Aedes aegypti 110676139 – Heat shock 70 kDa protein cognate 4 [A0A6I8U9C1]

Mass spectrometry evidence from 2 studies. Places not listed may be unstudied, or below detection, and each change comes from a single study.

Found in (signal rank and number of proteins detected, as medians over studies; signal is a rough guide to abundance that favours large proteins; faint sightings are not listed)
• embryo (Aedes aegypti with Wolbachia pipientis) | #50 of 1000 (1 study)
• testis (Aedes aegypti with Wolbachia pipientis) | #99 of 2400 (1 study)
• larva | #500 of 860 (1 study)